# cAMP-dependent protein kinase inhibitor (PKIB) in Sus scrofa

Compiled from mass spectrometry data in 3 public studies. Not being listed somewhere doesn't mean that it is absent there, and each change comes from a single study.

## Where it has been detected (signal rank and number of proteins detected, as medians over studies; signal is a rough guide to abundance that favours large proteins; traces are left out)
- jejunum	rank 560 of 3500 (1 study)
- ileum	rank 580 of 3300 (1 study)
- duodenum	rank 760 of 3500 (1 study)
- proximal colon	rank 1000 of 3500 (1 study)
- pancreas	rank 2300 of 6500 (2 studies)